# SM 17:0;O2/16:1

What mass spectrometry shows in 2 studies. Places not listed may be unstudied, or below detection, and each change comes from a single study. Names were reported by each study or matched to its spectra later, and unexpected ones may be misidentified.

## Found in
- superior frontal grey matter (Homo sapiens) | 1 study
- superior frontal white matter (Homo sapiens) | 1 study
- superior parietal grey matter (Homo sapiens) | 1 study
- superior parietal white matter (Homo sapiens) | 1 study
- HCT116 spheroids (Homo sapiens) | 1 study
- HT-29 spheroids (Homo sapiens) | 1 study

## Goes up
- postmortem superior frontal grey matter of human brain | FTD with GRN mutation vs controls | 2.7-fold (n=6)